# Protein bassoon (BSN) in Homo sapiens

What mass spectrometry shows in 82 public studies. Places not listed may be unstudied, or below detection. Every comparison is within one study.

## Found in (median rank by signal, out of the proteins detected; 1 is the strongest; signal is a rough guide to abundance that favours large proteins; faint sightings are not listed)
premotor cortex [no. 10 of 3700 (1 study)]
perirhinal cortex [no. 100 of 4900 (1 study)]
CA1 region of hippocampus [no. 110 of 5300 (1 study)]
motor cortex [no. 82 of 3000 (1 study)]
entorhinal cortex [no. 110 of 4800 (1 study)]
hippocampus [no. 140 of 4100 (4 studies, 120 to 610)]
cerebral cortex [no. 310 of 5500 (5 studies, 120 to 2000)]
white matter [no. 360 of 4100 (2 studies, 130 to 590)]
dorsolateral prefrontal cortex [no. 310 of 2800 (1 study)]
middle temporal gyrus [no. 380 of 3200 (1 study)]
temporal cortex [no. 570 of 4800 (2 studies, 450 to 690)]
sensorimotor cortex [no. 480 of 3200 (1 study)]
iPSC-derived cortical neurons [no. 600 of 4600 (1 study)]
SEM cells [no. 800 of 8100 (1 study)]
prefrontal cortex [no. 390 of 1600 (3 studies, 62 to 470)]
frontal cortex [no. 570 of 3500 (6 studies, 52 to 1400)]
temporal lobe [no. 720 of 3800 (1 study)]
D283 Med cells [no. 1200 of 9600 (1 study)]
substantia nigra [no. 910 of 4800 (3 studies, 210 to 1800)]
brain [no. 970 of 4700 (5 studies, 540 to 2100)]
occipital cortex [no. 890 of 3800 (1 study)]
hippocampal graft (Homo sapiens with Mus musculus) [no. 1300 of 7600 (1 study)]
parietal cortex [no. 900 of 3700 (1 study)]
cerebellar cortex [no. 610 of 1500 (1 study)]
fibroblastic foci [no. 870 of 2700 (1 study)]
cerebellum [no. 1100 of 3700 (5 studies, 170 to 2300)]
amygdala [no. 750 of 1700 (1 study)]
liver spheroids [no. 1700 of 5900 (1 study)]
olfactory bulb [no. 1300 of 2700 (1 study)]
DKFZ-BT66 cells [no. 2100 of 5700 (1 study)]
DKFZ-BT40 cells [no. 2200 of 5600 (1 study)]
dentate gyrus [no. 2200 of 4900 (1 study)]
induced neurons [no. 2900 of 7800 (2 studies, 2400 to 3300)]
honeycomb cyst airway [no. 1900 of 3500 (1 study)]
glioblastoma tumor [no. 1800 of 3100 (1 study)]
pancreatic neuroendocrine neoplasm [no. 3000 of 7000 (1 study)]
NB1 cells [no. 3100 of 6700 (1 study)]
iPSC-derived neurons [no. 3300 of 7500 (2 studies, 3300 to 3400)]
Purkinje cells [no. 2300 of 3400 (1 study)]
KCNR cells [no. 4200 of 8700 (1 study)]
iPSC-derived neural cells [no. 4200 of 8300 (1 study)]
iPSC-derived neuronal cells [no. 4100 of 7600 (1 study)]
pancreatic islets [no. 3400 of 5200 (2 studies, 2100 to 4600)]
T47D cells [no. 3200 of 4800 (1 study)]
MAST109 cells [no. 4500 of 8700 (1 study)]
Merkel cell carcinoma xenograft tumor (Homo sapiens with Mus musculus) [no. 5700 of 11000 (1 study)]
SH-SY5Y cells [no. 5300 of 8700 (3 studies, 1600 to 5800)]
medulloblastoma [no. 5300 of 8200 (1 study)]
medulloblastoma tumor [no. 5400 of 8300 (1 study)]
Mast97 cells [no. 5600 of 8700 (1 study)]
NCI-H660 cells [no. 5900 of 9500 (1 study)]

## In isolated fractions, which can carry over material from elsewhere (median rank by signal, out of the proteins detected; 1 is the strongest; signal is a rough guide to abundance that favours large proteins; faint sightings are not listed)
angular gyrus, sarkosyl-insoluble fraction [no. 5 of 7500 (1 study)]
cerebral cortex, synaptoneurosomes [no. 51 of 5400 (1 study)]
brain, sarkosyl-insoluble fraction [no. 50 of 2500 (1 study)]
cerebral cortex, insoluble fraction [no. 36 of 1200 (1 study)]
hippocampus, extracellular vesicles [no. 36 of 870 (1 study)]
prefrontal cortex, extracellular vesicles [no. 50 of 820 (1 study)]
hippocampus, lysis buffer extract [no. 130 of 4300 (1 study)]
frontal cortex, sarkosyl-insoluble fraction [no. 58 of 720 (1 study)]
caudate nucleus, extracellular vesicles [no. 63 of 840 (1 study)]
hippocampus, RIPA buffer extract [no. 160 of 4200 (1 study)]
white matter, extracellular vesicles [no. 370 of 3500 (1 study)]
cerebral cortex, sarkosyl-insoluble fraction [no. 330 of 1800 (1 study)]
brain, total lysate [no. 260 of 1100 (1 study)]
cerebral cortex, synaptosomes [no. 230 of 840 (1 study)]
angular gyrus, Sarkosyl-soluble fraction [no. 780 of 4000 (1 study)]
retina, lysis buffer extract [no. 1000 of 4400 (1 study)]
retina, RIPA buffer extract [no. 1200 of 4600 (1 study)]

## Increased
osteogenic induction for 14 days vs growth medium (day 0), mock control cells — human ASC/TERT1 adipose-derived mesenchymal stem cells carrying an empty vector — 2.5-fold (n=3)
cortical organoids (IDMA medium) vs undifferentiated iPSCs — 10-week cortical organoids differentiated from human induced pluripotent stem cells vs human induced pluripotent stem cells (UCLiOO017-A-1 line) — quantified only in IDMA organoid (n=3)
cortical organoids (BrainPhys medium) vs undifferentiated iPSCs — 10-week cortical organoids differentiated from human induced pluripotent stem cells vs human induced pluripotent stem cells (UCLiOO017-A-1 line) — quantified only in BrainPhys organoid (n=3)
doxycycline-induced AFG3L2 E408Q vs uninduced (DMSO) — human HEK cells with inducible His-tagged AFG3L2 — 1.6-fold (n=5)
Ngn2-induced neurons (18 days) vs hiPSCs — human hiPSC-derived Ngn2-induced neurons vs human hiPSCs — 21-fold (n=2)
day 4 vs day 0 of neuronal differentiation — H9 human embryonic stem cells differentiating into induced neurons by NGN2 induction — 2.1-fold (n=2)
day 6 vs day 0 of neuronal differentiation — H9 human embryonic stem cells differentiating into induced neurons by NGN2 induction — 3.4-fold (n=2)
day 8 vs day 0 of neuronal differentiation — H9 human embryonic stem cells differentiating into induced neurons by NGN2 induction — 4.4-fold (n=2)
day 10 vs day 0 of neuronal differentiation — H9 human embryonic stem cells differentiating into induced neurons by NGN2 induction — 4.6-fold (n=2)
day 12 vs day 0 of neuronal differentiation — H9 human embryonic stem cells differentiating into induced neurons by NGN2 induction — 5.3-fold (n=2)
day 10 of neuronal differentiation vs undifferentiated iPSCs — human KOLF2.1J iPSCs differentiated into neurons in culture — 4.1-fold (n=5)
day 14 of neuronal differentiation vs undifferentiated iPSCs — human KOLF2.1J iPSCs differentiated into neurons in culture — 4.9-fold (n=5)
day 21 of neuronal differentiation vs undifferentiated iPSCs — human KOLF2.1J iPSCs differentiated into neurons in culture — 5.4-fold (n=5)
day 28 of neuronal differentiation vs undifferentiated iPSCs — human KOLF2.1J iPSCs differentiated into neurons in culture — 6.2-fold (n=5)

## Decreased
vemurafenib (24 h) vs untreated — human A375 melanoma cells — 1.9-fold (n=3)
adrenocortical tumour vs normal adrenal tissue — adrenal gland tissue from children — 2.9-fold (n=32)
ATG12 knockout vs wild type — day-12 induced neurons derived from human H9 embryonic stem cells — 1.3-fold (n=3)
HTT antisense oligonucleotide vs non-targeting control antisense oligonucleotide — human iPSC-derived cortical neurons — 3.7-fold (n=5)
H1N1 (MOI 5, 5 days) vs mock infection — human iPSC-derived (KOLF2.1J) neurons differentiated for 21 days — 1.6-fold (n=3)
HSV-1 (MOI 0.1, 5 days) vs mock infection — human iPSC-derived (KOLF2.1J) neurons differentiated for 21 days — 2.5-fold (n=3)
HSV-1 (MOI 1, 5 days) vs mock infection — human iPSC-derived (KOLF2.1J) neurons differentiated for 21 days — 2-fold (n=3)
semantic dementia vs non-demented controls — laser-microdissected grey matter of temporal cortex from human post-mortem brain — 1.6-fold (n=22)

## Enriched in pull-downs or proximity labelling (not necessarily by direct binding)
anti-pS65-Ub IP vs IgG isotype control IP — anti-ubiquitin-pS65 and control IgG immunoprecipitates from frontal cortex of Alzheimer's disease patients — 32-fold (n=5)

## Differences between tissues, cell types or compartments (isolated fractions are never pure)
density fraction 8 vs fraction 1 — extracellular vesicles isolated by density gradient from postmortem brain tissue of individuals with Alzheimer's disease — 2.2-fold lower (n=5)
fibroblastic foci vs IPF alveoli — laser-capture microdissected formalin-fixed lung tissue from humans — 3.7-fold higher (n=12)
white matter vs cortex in control brain — laser-microdissected formalin-fixed post-mortem human brain tissue — 110-fold lower (n=3)

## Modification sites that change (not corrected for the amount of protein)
S108 phosphorylation (Q9UPA5): 8 days vs 0 min of differentiation — human pluripotent stem cells differentiating into cerebral organoids — 1.3-fold higher (n=4)
S3502 phosphorylation (Q9UPA5): 10% serum (10 min) vs untreated — human BT-474 cells — 3.3-fold lower (n=4)